NOP2 nucleolar protein (NOP2), Bos taurus [F1N3G2]

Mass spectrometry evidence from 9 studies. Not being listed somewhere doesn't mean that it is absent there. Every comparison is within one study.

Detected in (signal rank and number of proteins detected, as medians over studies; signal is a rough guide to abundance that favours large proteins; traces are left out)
• MDBK cells (Bos taurus with Caprine alphaherpesvirus 1) [rank 300 of 3100 (1 study)]
• MDBK cells [rank 350 of 3100 (1 study)]
• blastocyst [rank 650 of 2200 (2 studies, 420 to 880)]
• peripheral blood lymphocytes [rank 820 of 1900 (1 study)]
• myoblasts [rank 1400 of 4800 (1 study)]
• rumen epithelium [rank 2000 of 3000 (1 study)]
• granulosa cells [rank 2400 of 4100 (1 study)]
• testis [rank 2900 of 4400 (1 study)]

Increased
• blastocyst vs 8-12 cell stage — pools of 4 in vivo-developed embryos from Holstein donor cows — quantified only in blastocyst (n=4)
• pokeweed mitogen (48 h) vs unstimulated, in BNP immune deviant cows — peripheral blood lymphocytes of cows whose calves had bovine neonatal pancytopenia (immune deviant phenotype) — 2.7-fold (n=2)

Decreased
• conventional differentiation medium vs undifferentiated myoblasts in myoblast medium — primary bovine myoblast lines derived from skeletal muscle and expanded in culture — 1.7-fold (n=2)